# VC_1866 (Formate acetyltransferase), Vibrio cholerae

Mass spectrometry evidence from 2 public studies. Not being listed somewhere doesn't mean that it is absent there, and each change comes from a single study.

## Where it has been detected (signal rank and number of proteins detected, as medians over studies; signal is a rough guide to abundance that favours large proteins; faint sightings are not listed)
- cultured cells	rank 36 of 2200 (1 study)

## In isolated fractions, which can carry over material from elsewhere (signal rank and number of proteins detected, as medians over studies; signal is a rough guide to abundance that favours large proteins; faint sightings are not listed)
- cultured cells, membranes	rank 250 of 1700 (1 study)

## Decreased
- rpoN knockout vs wild type, in Vibrio cholerae cells: 1.3x (n=4)
- luxO knockout vs wild type, in Vibrio cholerae cells: 1.4x (n=4)
- rpoN knockout vs parent strain, in Vibrio cholerae N16961 cells: 1.4x (n=4)